VAD1 – Protein VASCULAR ASSOCIATED DEATH 1, chloroplastic in Arabidopsis thaliana [F4HVW5]

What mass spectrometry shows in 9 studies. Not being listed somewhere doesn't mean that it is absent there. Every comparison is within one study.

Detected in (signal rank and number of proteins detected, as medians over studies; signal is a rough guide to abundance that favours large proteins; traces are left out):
- seed | no. 3000 of 7800 (1 study)
- leaf epidermis (Arabidopsis thaliana with Fusarium graminearum) | no. 2100 of 3600 (1 study)
- shoot | no. 2900 of 6100 (2 studies, 2400 to 3300)
- whole plant | no. 3000 of 5400 (2 studies, 1700 to 4300)
- root | no. 4100 of 7600 (3 studies, 3300 to 5000)

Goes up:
- leaves of 28-day-old Arabidopsis thaliana plants | pNHP1 line vs wild type | 3.3-fold (n=3)
- leaves of 28-day-old Arabidopsis thaliana plants | pNHP2 line vs wild type | 7.5-fold (n=3)
- seeds of Arabidopsis thaliana accession Cvi-0 vs seeds of Arabidopsis thaliana accession Col-0 | Cvi-0 vs Col-0, imbibed seeds, monosomal fraction | 2.5-fold (n=3)
- Arabidopsis thaliana Col-0 plants | nitrogen starvation vs control with nitrogen | 2.2-fold (n=4)